**Oryza sativa GRC2, Glutathione reductase, cytosolic**

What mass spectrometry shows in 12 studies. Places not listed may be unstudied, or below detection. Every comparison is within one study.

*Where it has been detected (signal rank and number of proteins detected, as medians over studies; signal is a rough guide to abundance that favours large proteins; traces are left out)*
leaf (Oryza sativa with Magnaporthe oryzae) — #220 of 2300 (1 study)
seedling — #350 of 4200 (1 study)
shoot (Oryza sativa with Rhizoctonia solani) — #400 of 4300 (1 study)
shoot — #410 of 4300 (1 study)
leaf — #480 of 4500 (8 studies, middle half 240 to 540)
leaf (Oryza sativa with Schizotetranychus oryzae) — #190 of 510 (1 study)
cultured cells — #380 of 1900 (1 study)
seed — #780 of 6000 (1 study)
anther — #440 of 1700 (1 study)

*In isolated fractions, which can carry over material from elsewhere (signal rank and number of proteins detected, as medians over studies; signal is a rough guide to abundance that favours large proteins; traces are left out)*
shoot, extracellular vesicles — #1000 of 3900 (1 study)

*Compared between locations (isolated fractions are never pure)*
Oryza sativa; seed vs leaf: 2.6-fold lower (n=3)